== Terf1 (Telomeric repeat-binding factor 1), Mus musculus [P70371] ==

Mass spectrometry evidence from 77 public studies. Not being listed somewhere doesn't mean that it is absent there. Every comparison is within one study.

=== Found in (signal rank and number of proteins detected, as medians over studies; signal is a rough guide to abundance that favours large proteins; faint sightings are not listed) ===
  Hepa 1-6 cells  #1700 of 4500 (1 study)
  embryonic stem cells  #2300 of 5900 (14 studies, middle half 2100 to 2700)
  activated CD4+ T cells  #2400 of 4600 (2 studies, 2300 to 2500)
  blastocyst  #2300 of 4200 (1 study)
  retinal progenitor cells  #2500 of 4700 (1 study)
  gastruloids  #2600 of 5000 (1 study)
  spermatocytes  #3100 of 7000 (1 study)
  naive CD4+ T cells  #2500 of 4200 (2 studies, 2400 to 2600)
  spermatogonia  #3300 of 7300 (1 study)
  round spermatids  #3100 of 6100 (2 studies, 2600 to 3700)
  pluripotent stem cells  #3400 of 7000 (1 study)
  marginal zone B cells  #2900 of 4900 (1 study)
  splenic marginal zone B cells  #2900 of 4900 (1 study)
  Th17 cells  #3500 of 6000 (1 study)
  IMG microglial cells  #4100 of 8100 (1 study)
  testis  #4300 of 8500 (4 studies, 4100 to 6600)
  CD4+ T cells  #4000 of 7400 (3 studies, 3700 to 5000)
  posterior presomitic mesoderm  #4100 of 7800 (1 study)
  CGR8 cells  #3600 of 6000 (1 study)
  T cells  #3900 of 6800 (2 studies, 3000 to 4800)
  anterior presomitic mesoderm  #4300 of 7800 (1 study)
  somites  #4300 of 7800 (1 study)
  CD8+ T cells  #4200 of 7100 (4 studies, 3300 to 4800)
  microglia  #4300 of 7000 (3 studies, 2900 to 4600)
  B cells  #4300 of 6800 (2 studies, 3700 to 5000)
  embryo  #4000 of 5700 (1 study)
  head  #4000 of 5800 (1 study)
  bone marrow inflammatory monocytes  #4300 of 6700 (1 study)
  spinal cord macrophages  #5000 of 8400 (1 study)
  Th2 cells  #4600 of 7100 (1 study)
  embryonic fibroblasts  #4900 of 7700 (2 studies)
  thymus  #5100 of 7900 (2 studies, 4600 to 5600)
  lymph node T cells  #4800 of 7000 (1 study)
  MIN6 cells  #5400 of 8300 (1 study)
  spleen  #5600 of 8700 (2 studies, 4900 to 6300)
  bone marrow-derived macrophages  #5400 of 7800 (1 study)
  blood progenitor cells  #5600 of 8300 (1 study)

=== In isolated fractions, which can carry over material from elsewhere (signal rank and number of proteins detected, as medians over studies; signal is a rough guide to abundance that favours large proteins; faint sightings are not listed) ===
  pachytene/diplotene/diakinesis spermatocytes, chromatin  #420 of 2000 (1 study)
  pluripotent stem cells, chromatin  #740 of 5600 (1 study)
  embryonic stem cells, nuclear extract  #730 of 3800 (1 study)
  leptotene/zygotene spermatocytes, chromatin  #500 of 1700 (1 study)
  embryonic stem cells, chromatin  #880 of 3900 (4 studies, 600 to 1000)
  embryonic stem cells, nucleus  #1200 of 4200 (3 studies, 250 to 1200)
  C2C12 cells, nucleus  #1700 of 5800 (1 study)

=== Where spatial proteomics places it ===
  nuclear chromatin  E14TG2a cells
  chromatin  E14TG2a cells

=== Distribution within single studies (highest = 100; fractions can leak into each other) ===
  fractions of neural stem cells: nucleus 100, whole 40, cytosol 2

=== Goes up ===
  CRM12 C. rodentium-attached cells (6 dpi) vs uninfected [EpCAM+ colonic epithelial cells sorted from distal colon of C57BL/6 mice]: 1.4× (n=3)
  CYLD-deficient vs wild-type, day 4 of reprogramming [mouse embryonic fibroblasts and early iPSC colonies during reprogramming with Yamanaka factors]: 1.5× (n=3)
  2i + LIF medium vs serum + LIF medium [chromatin purified by SPACE from 46C mouse embryonic stem cells]: 1.6× (n=2)
  Lrrc58 siRNA B vs scramble siRNA [primary hepatocytes isolated from mouse liver, cultured]: 1.4× (n=5)
  zygotene vs leptotene spermatocytes [sorted male germ cells from mouse testis]: 3.2× (n=3)

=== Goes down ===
  LPS + IL-4 stimulation vs naive [primary B cells from mouse lymph nodes, activated in culture]: 1.8× (n=3)
  activated vs naive [primary B cells from mouse lymph nodes]: 3.7× (n=3)
  anti-IgM (40 h) vs naive [B cells purified from lymph nodes of adult C57BL/6 mice]: 2.2× (n=3)
  anti-IgM + anti-CD40 (40 h) vs naive [B cells purified from lymph nodes of adult C57BL/6 mice]: 3.2× (n=3)
  anti-IgM + anti-CD40 + IL-4 (40 h) vs naive [B cells purified from lymph nodes of adult C57BL/6 mice]: 2.3× (n=3)
  CD3/CD28 activation for 48 h vs non-stimulated, empty vector [primary CD4+ T cells from mice transduced with an empty vector]: 2× (n=4)
  CD3/CD28 stimulation for 48 h vs not stimulated, Foxk1 knockout [CD8+ T cells from wild-type mice]: 1.9× (n=4)
  C. rodentium-attached vs non-attached cells, wild-type infection at 6 dpi [EpCAM+ colonic epithelial cells sorted from distal colon of C57BL/6 mice]: 1.8× (n=3)
  epiblast-like stem cells (72 h) vs 2iL ground state [mouse E14Tg2a embryonic stem cells]: 1.7× (n=3)
  2iL to serum/LIF for 3 days vs 2iL [mouse E14Tg2a embryonic stem cells]: 1.6× (n=3)
  Elp3 knockout vs control, both DMSO [mouse EPP2 pancreatic cancer cells with doxycycline-induced Cas9]: 1.6× (n=5)
  Ctu1 knockout vs control, both with 50 nM rapamycin [mouse EPP2 pancreatic cancer cells with doxycycline-induced Cas9]: 1.7× (n=5)
  Elp3 knockout vs control, both with 50 nM rapamycin [mouse EPP2 pancreatic cancer cells with doxycycline-induced Cas9]: 1.7× (n=5)
  50 nM rapamycin (40 h) vs DMSO in Ctu1 knockout cells [mouse EPP2 pancreatic cancer cells with doxycycline-induced Cas9]: 1.5× (n=5)
  120 h vs 0 h [mouse embryonic stem cell-derived gastruloids]: 1.6× (n=3)
  96 h vs 0 h [mouse embryonic stem cell-derived gastruloids]: 1.5× (n=3)
  low arginine vs normal arginine medium, both with DMSO [mouse MBEC4 brain microvascular endothelial cells]: 1.8× (n=3)
  pathogenic Th2 (TSLP + anti-GITR) vs classical Th2 polarisation, in HDAC1 knockout cells [in vitro polarised CD4+ T cells from spleen and lymph nodes of mice]: 1.5× (n=4)
  IL-1β and IL-23 (psoriatic) vs IL-7 alone (homeostatic) [in vitro-expanded IL-17-producing γδ T cells from mouse lymph nodes]: 1.6× (n=12)

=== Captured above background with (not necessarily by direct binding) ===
  H3K9me3-targeted ProtA-Turbo vs IgG-targeted control, in Suv39h1/2 double knockout cells [streptavidin pull-downs after antibody-targeted ProtA-Turbo biotinylation in mouse embryonic stem cells]: 2× (n=3)
  TRF2 ChIP vs IgG ChIP [ChIP pull-downs of crosslinked chromatin from mouse R1E embryonic stem cells]: 2200× (n=4)
  TRF2 ChIP vs IgG ChIP [ChIP pull-downs of crosslinked chromatin from mouse liver]: quantified only in TRF2 ChIP (n=4)

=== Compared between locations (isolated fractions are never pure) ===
  nuclear extract vs cytosolic fraction [fractions of E14 mouse embryonic stem cells]: quantified only in Nuclear extract (n=2)
  nucleus vs whole cell input [mouse neural stem cells]: 2.5× higher (n=4)
  nucleus vs cytosol [mouse neural stem cells]: 28× higher (n=4)